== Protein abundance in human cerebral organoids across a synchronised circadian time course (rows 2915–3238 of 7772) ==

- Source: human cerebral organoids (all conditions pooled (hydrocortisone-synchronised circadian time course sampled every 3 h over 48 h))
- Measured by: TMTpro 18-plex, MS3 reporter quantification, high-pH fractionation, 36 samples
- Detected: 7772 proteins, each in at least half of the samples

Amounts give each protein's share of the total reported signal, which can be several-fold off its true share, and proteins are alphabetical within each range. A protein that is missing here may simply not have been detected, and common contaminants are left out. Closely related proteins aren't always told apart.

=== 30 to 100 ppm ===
gene,protein name
ABRAXAS2,BRISC complex subunit Abraxas 2
AFAP1,Actin filament-associated protein 1
AGA,N(4)-(beta-N-acetylglucosaminyl)-L-asparaginase
AKT2,RAC-beta serine/threonine-protein kinase
ALG2,"Alpha-1,3/1,6-mannosyltransferase ALG2"
ALMS1,Centrosome-associated protein ALMS1
ANAPC7,Anaphase-promoting complex subunit 7
ANKS1A,Ankyrin repeat and SAM domain-containing protein 1A
ANXA3,Annexin A3
AP1S2,AP-1 complex subunit sigma-2
AP3M2,AP-3 complex subunit mu-2
ARFGEF1,Brefeldin A-inhibited guanine nucleotide-exchange protein 1
ARMC6,Armadillo repeat-containing protein 6
ARPIN,Arpin
ASL,Argininosuccinate lyase
ATG16L1,Autophagy-related protein 16-1
ATG7,Ubiquitin-like modifier-activating enzyme ATG7
ATP5MF,"ATP synthase F(0) complex subunit f, mitochondrial"
ATP6AP1,V-type proton ATPase subunit S1
B4GALT4,"Beta-1,4-galactosyltransferase 4"
BABAM2,BRISC and BRCA1-A complex member 2
BMI1/PCGF2,Polycomb complex protein BMI-1
BMP7,Bone morphogenetic protein 7
BOD1,Biorientation of chromosomes in cell division protein 1
BPTF,Nucleosome-remodeling factor subunit BPTF
BTBD17,BTB/POZ domain-containing protein 17
C11orf54,Ester hydrolase C11orf54
C1QBP,"Complement component 1 Q subcomponent-binding protein, mitochondrial"
CACHD1,VWFA and cache domain-containing protein 1
CADM3,Cell adhesion molecule 3
CAMLG,Guided entry of tail-anchored proteins factor CAMLG
CAMSAP3,Calmodulin-regulated spectrin-associated protein 3
CBL,E3 ubiquitin-protein ligase CBL
CDC42BPA,Serine/threonine-protein kinase MRCK alpha
CDK1,Cyclin-dependent kinase 1
CEND1,Cell cycle exit and neuronal differentiation protein 1
CHMP1A,Charged multivesicular body protein 1a
CHMP6,Charged multivesicular body protein 6
CIAO2B,Cytosolic iron-sulfur assembly component 2B
CLPTM1,Putative lipid scramblase CLPTM1
CLPX,"ATP-dependent clpX-like chaperone, mitochondrial"
CMTR1,Cap-specific mRNA (nucleoside-2'-O-)-methyltransferase 1
CNOT3,CCR4-NOT transcription complex subunit 3
COG5,Conserved oligomeric Golgi complex subunit 5
COG6,Conserved oligomeric Golgi complex subunit 6
COL2A1,Collagen alpha-1(II) chain
COL4A2,Collagen alpha-2(IV) chain
COMMD1,COMM domain-containing protein 1
COMMD5,COMM domain-containing protein 5
COQ9,"Ubiquinone biosynthesis protein COQ9, mitochondrial"
CPEB4,Cytoplasmic polyadenylation element-binding protein 4
CPSF2,Cleavage and polyadenylation specificity factor subunit 2
CPSF4,Cleavage and polyadenylation specificity factor subunit 4
CRISPLD1,Cysteine-rich secretory protein LCCL domain-containing 1
CRYAB,Alpha-crystallin B chain
CTTNBP2NL,CTTNBP2 N-terminal-like protein
CUX1,Homeobox protein cut-like 1
CWF19L1,CWF19-like protein 1
DACH1,Dachshund homolog 1
DAP3,Small ribosomal subunit protein mS29
DBR1,Lariat debranching enzyme
DBT,"Lipoamide acyltransferase component of branched-chain alpha-keto acid dehydrogenase complex, mitochondrial"
DCAF1,DDB1- and CUL4-associated factor 1
DCHS1,Protocadherin-16
DCTN6,Dynactin subunit 6
DDB2,DNA damage-binding protein 2
DDT/DDTL,D-dopachrome decarboxylase
DDX27,Probable ATP-dependent RNA helicase DDX27
DDX47,Probable ATP-dependent RNA helicase DDX47
DHCR24,Delta(24)-sterol reductase
DIDO1,Death-inducer obliterator 1
DNAAF5,Dynein axonemal assembly factor 5
DNAJB4,DnaJ homolog subfamily B member 4
DNMT1,DNA (cytosine-5)-methyltransferase 1
DTX3,Probable E3 ubiquitin-protein ligase DTX3
EBNA1BP2,Probable rRNA-processing protein EBP2
EEFSEC,Selenocysteine-specific elongation factor
EHD3,EH domain-containing protein 3
EIF2B2,Translation initiation factor eIF2B subunit beta
EIF3J,Eukaryotic translation initiation factor 3 subunit J
EIF4B,Eukaryotic translation initiation factor 4B
ELMO2,Engulfment and cell motility protein 2
EMD,Emerin
EP400,E1A-binding protein p400
EPN2,Epsin-2
ERCC2,General transcription and DNA repair factor IIH helicase subunit XPD
ERGIC2,Endoplasmic reticulum-Golgi intermediate compartment protein 2
ETHE1,"Persulfide dioxygenase ETHE1, mitochondrial"
EVI5L,EVI5-like protein
EWSR1,RNA-binding protein EWS
FADS1,Acyl-CoA (8-3)-desaturase
FAM107B,Protein FAM107B
FGF13,Fibroblast growth factor 13
FLYWCH2,FLYWCH family member 2
FOLR1,Folate receptor alpha
FRG1,Protein FRG1
GABARAPL2,Gamma-aminobutyric acid receptor-associated protein-like 2
GABRA3,Gamma-aminobutyric acid receptor subunit alpha-3
GCC2,GRIP and coiled-coil domain-containing protein 2
GCLM,Glutamate--cysteine ligase regulatory subunit
GDF15,Growth/differentiation factor 15
GGT7,Glutathione hydrolase 7
GLA,Alpha-galactosidase A
GMEB2,Glucocorticoid modulatory element-binding protein 2
GNB4,Guanine nucleotide-binding protein subunit beta-4
GNPAT,Dihydroxyacetone phosphate acyltransferase
GOLM1,Golgi membrane protein 1
GOLM2,Protein GOLM2
GOSR2,Golgi SNAP receptor complex member 2
GPATCH11,G patch domain-containing protein 11
GPT2,Alanine aminotransferase 2
GRWD1,Glutamate-rich WD repeat-containing protein 1
GSPT2,Eukaryotic peptide chain release factor GTP-binding subunit ERF3B
GSTCD,Glutathione S-transferase C-terminal domain-containing protein
GUK1,Guanylate kinase
HACE1,E3 ubiquitin-protein ligase HACE1
HDAC8,Histone deacetylase 8
HDDC2,5'-deoxynucleotidase HDDC2
HECTD3,E3 ubiquitin-protein ligase HECTD3
HGH1,Protein HGH1 homolog
HM13,Signal peptide peptidase
HPF1,Histone PARylation factor 1
HSD17B11,Estradiol 17-beta-dehydrogenase 11
IDUA,Alpha-L-iduronidase
IFT172,Intraflagellar transport protein 172 homolog
IFT74,Intraflagellar transport protein 74 homolog
IFT81,Intraflagellar transport protein 81 homolog
IGBP1,Immunoglobulin-binding protein 1
INPPL1,"Phosphatidylinositol 3,4,5-trisphosphate 5-phosphatase 2"
IPO8,Importin-8
ISCA2,"Iron-sulfur cluster assembly 2 homolog, mitochondrial"
ISOC2,Isochorismatase domain-containing protein 2
ITGA6,Integrin alpha-6
ITGA7,Integrin alpha-7
KAT8,Histone acetyltransferase KAT8
KIRREL1,Kin of IRRE-like protein 1
KRR1,KRR1 small subunit processome component homolog
LACTB2,Endoribonuclease LACTB2
LEMD2,LEM domain-containing protein 2
LGI1,Leucine-rich glioma-inactivated protein 1
LIMS1/LIMS2,LIM and senescent cell antigen-like-containing domain protein 1
LNPEP,Leucyl-cystinyl aminopeptidase
LRBA,Lipopolysaccharide-responsive and beige-like anchor protein
LRP8,Low-density lipoprotein receptor-related protein 8
LRRN1,Leucine-rich repeat neuronal protein 1
LSG1,Large subunit GTPase 1 homolog
LXN,Latexin
LYAR,Cell growth-regulating nucleolar protein
MACROD2,ADP-ribose glycohydrolase MACROD2
MAGED1,Melanoma-associated antigen D1
MAGI1,"Membrane-associated guanylate kinase, WW and PDZ domain-containing protein 1"
MAP3K7,Mitogen-activated protein kinase kinase kinase 7
MBLAC2,Acyl-coenzyme A thioesterase MBLAC2
MCCC1,"Methylcrotonoyl-CoA carboxylase subunit alpha, mitochondrial"
MCEE,"Methylmalonyl-CoA epimerase, mitochondrial"
METRNL,Meteorin-like protein
METTL16,RNA N(6)-adenosine-methyltransferase METTL16
MFF,Mitochondrial fission factor
MGMT,Methylated-DNA--protein-cysteine methyltransferase
MINPP1,Multiple inositol polyphosphate phosphatase 1
MIPEP,Mitochondrial intermediate peptidase
MMAB,Corrinoid adenosyltransferase MMAB
MMP14,Matrix metalloproteinase-14
MOV10,Helicase MOV-10
MPG,DNA-3-methyladenine glycosylase
MRPL1,Large ribosomal subunit protein uL1m
MRPL15,Large ribosomal subunit protein uL15m
MRPL38,Large ribosomal subunit protein mL38
MRPL43,Large ribosomal subunit protein mL43
MRPS30,Large ribosomal subunit protein mL65
MRPS7,Small ribosomal subunit protein uS7m
MRPS9,Small ribosomal subunit protein uS9m
MTFR1L,Mitochondrial fission regulator 1-like
MTX1,Metaxin-1
MYL12A/MYL12B,Myosin regulatory light chain 12A
MYL6B,Myosin light chain 6B
NDC1,Nucleoporin NDC1
NDUFAB1,"Acyl carrier protein, mitochondrial"
NDUFB1,NADH dehydrogenase [ubiquinone] 1 beta subcomplex subunit 1
NDUFB11,"NADH dehydrogenase [ubiquinone] 1 beta subcomplex subunit 11, mitochondrial"
NDUFB4,NADH dehydrogenase [ubiquinone] 1 beta subcomplex subunit 4
NDUFS8,"NADH dehydrogenase [ubiquinone] iron-sulfur protein 8, mitochondrial"
NECTIN1,Nectin-1
NEMF,Ribosome quality control complex subunit NEMF
NHP2,H/ACA ribonucleoprotein complex subunit 2
NMD3,60S ribosomal export protein NMD3
NME7,Nucleoside diphosphate kinase homolog 7
NOL3,Nucleolar protein 3
NOP9,Nucleolar protein 9
NOTCH2,Neurogenic locus notch homolog protein 2
NSD3,Histone-lysine N-methyltransferase NSD3
NT5C2,Cytosolic purine 5'-nucleotidase
NUFIP2,FMR1-interacting protein NUFIP2
NXN,Nucleoredoxin
ODF2,Outer dense fiber protein 2
OS9,Protein OS-9
OSGEP,tRNA N6-adenosine threonylcarbamoyltransferase
OXA1L,Mitochondrial inner membrane protein OXA1L
PAK5,Serine/threonine-protein kinase PAK 5
PALM,Paralemmin-1
PCDHB2,Protocadherin beta-2
PCDHGB6,Protocadherin gamma-B6
PCF11,Pre-mRNA cleavage complex 2 protein Pcf11
PCK2,"Phosphoenolpyruvate carboxykinase [GTP], mitochondrial"
PCSK1N,ProSAAS
PCSK6,Proprotein convertase subtilisin/kexin type 6
PDCD10,Programmed cell death protein 10
PDCD4,Programmed cell death protein 4
PDE4DIP,Myomegalin
PDHX,"Pyruvate dehydrogenase protein X component, mitochondrial"
PDLIM1,PDZ and LIM domain protein 1
PDLIM3,PDZ and LIM domain protein 3
PHF10,PHD finger protein 10
PI4KA,Phosphatidylinositol 4-kinase alpha
PLA2G15,Lysosomal phospholipase A and acyltransferase
PLEKHG1,Pleckstrin homology domain-containing family G member 1
PLGRKT,Plasminogen receptor (KT)
PM20D2,Xaa-Arg dipeptidase
PNPLA6,Patatin-like phospholipase domain-containing protein 6
POLDIP2,Polymerase delta-interacting protein 2
POLR2C,DNA-directed RNA polymerase II subunit RPB3
POLR2G,DNA-directed RNA polymerase II subunit RPB7
POMGNT2,"Protein O-linked-mannose beta-1,4-N-acetylglucosaminyltransferase 2"
PPIL3,Peptidyl-prolyl cis-trans isomerase-like 3
PPM1F,Protein phosphatase 1F
PPP2CA,Serine/threonine-protein phosphatase 2A catalytic subunit alpha isoform
PPP6R3,Serine/threonine-protein phosphatase 6 regulatory subunit 3
PPWD1,Peptidylprolyl isomerase domain and WD repeat-containing protein 1
PRKCB,Protein kinase C beta type
PRODH,"Proline dehydrogenase 1, mitochondrial"
PRSS23,Serine protease 23
PTCD3,Small ribosomal subunit protein mS39
RAB1B,Ras-related protein Rab-1B
RAB24,Ras-related protein Rab-24
RAB3C,Ras-related protein Rab-3C
RBBP5,Retinoblastoma-binding protein 5
RBM22,Pre-mRNA-splicing factor RBM22
RBMXL1,"RNA binding motif protein, X-linked-like-1"
RBX1,E3 ubiquitin-protein ligase RBX1
RCOR3,REST corepressor 3
REEP1,Receptor expression-enhancing protein 1
RELCH,RAB11-binding protein RELCH
RFTN1,Raftlin
ROBO2,Roundabout homolog 2
RPL36AL,Ribosomal protein eL42-like
RPS21,Small ribosomal subunit protein eS21
RSBN1,Lysine-specific demethylase 9
RSU1,Ras suppressor protein 1
RUFY2,RUN and FYVE domain-containing protein 2
SAFB2,Scaffold attachment factor B2
SAP30BP,SAP30-binding protein
SCAF1,"Splicing factor, arginine/serine-rich 19"
SCARB1,Scavenger receptor class B member 1
SCG2,Secretogranin-2
SDK2,Protein sidekick-2
SEC14L2,SEC14-like protein 2
SEC61B,Protein transport protein Sec61 subunit beta
SHANK2,SH3 and multiple ankyrin repeat domains protein 2
SLAIN2,SLAIN motif-containing protein 2
SLC12A4,Solute carrier family 12 member 4
SLC12A7,Solute carrier family 12 member 7
SLC25A25,Mitochondrial adenyl nucleotide antiporter SLC25A25
SMC4,Structural maintenance of chromosomes protein 4
SMNDC1,Survival of motor neuron-related-splicing factor 30
SNRPA1,U2 small nuclear ribonucleoprotein A'
SORT1,Sortilin
SOS1,Son of sevenless homolog 1
SPCS3,Signal peptidase complex subunit 3
SRPK1,SRSF protein kinase 1
SRSF10,Serine/arginine-rich splicing factor 10
SSH2,Protein phosphatase Slingshot homolog 2
STAMBP,STAM-binding protein
STEEP1,STING ER exit protein
STK38L,Serine/threonine-protein kinase 38-like
STRIP1,Striatin-interacting protein 1
STT3B,Dolichyl-diphosphooligosaccharide--protein glycosyltransferase subunit STT3B
STX1A,Syntaxin-1A
SYNE1,Nesprin-1
TAF10,Transcription initiation factor TFIID subunit 10
TATDN1,Deoxyribonuclease TATDN1
TBR1,T-box brain protein 1
TCAF1,TRPM8 channel-associated factor 1
TDP2,Tyrosyl-DNA phosphodiesterase 2
TFIP11,Tuftelin-interacting protein 11
THSD7A,Thrombospondin type-1 domain-containing protein 7A
TMCC1,Transmembrane and coiled-coil domains protein 1
TMED1,Transmembrane emp24 domain-containing protein 1
TMED8,Protein TMED8
TMEM201,Transmembrane protein 201
TMEM209,Transmembrane protein 209
TMEM231,Transmembrane protein 231
TMEM30A,Cell cycle control protein 50A
TMEM33,Transmembrane protein 33
TMEM63B,Mechanosensitive cation channel TMEM63B
TPM3,Tropomyosin alpha-3 chain
TPPP,Tubulin polymerization-promoting protein
TRAF6,TNF receptor-associated factor 6
TRAPPC12,Trafficking protein particle complex subunit 12
TRAPPC6B,Trafficking protein particle complex subunit 6B
TRIM24,Transcription intermediary factor 1-alpha
TRIP11,Thyroid receptor-interacting protein 11
TRRAP,Transformation/transcription domain-associated protein
TSC2,Tuberin
TSR1,Pre-rRNA-processing protein TSR1 homolog
TTC9C,Tetratricopeptide repeat protein 9C
TUBGCP3,Gamma-tubulin complex component 3
UBL4A,Ubiquitin-like protein 4A
VPS25,Vacuolar protein-sorting-associated protein 25
VPS39,Vam6/Vps39-like protein
WDR11,WD repeat-containing protein 11
WDR45B,WD repeat domain phosphoinositide-interacting protein 3
WDR77,Methylosome protein WDR77
WDR91,WD repeat-containing protein 91
WFS1,Wolframin
WNK2,Serine/threonine-protein kinase WNK2
XPR1,Solute carrier family 53 member 1
XXYLT1,Xyloside xylosyltransferase 1
YIPF5,Protein YIPF5
YTHDC1,YTH domain-containing protein 1
ZC3H11A,Zinc finger CCCH domain-containing protein 11A
ZC3HC1,Zinc finger C3HC-type protein 1
ZCCHC3,Zinc finger CCHC domain-containing protein 3
ZNG1B/ZNG1A/ZNG1E/…,Zinc-regulated GTPase metalloprotein activator 1B
ZPR1,Zinc finger protein ZPR1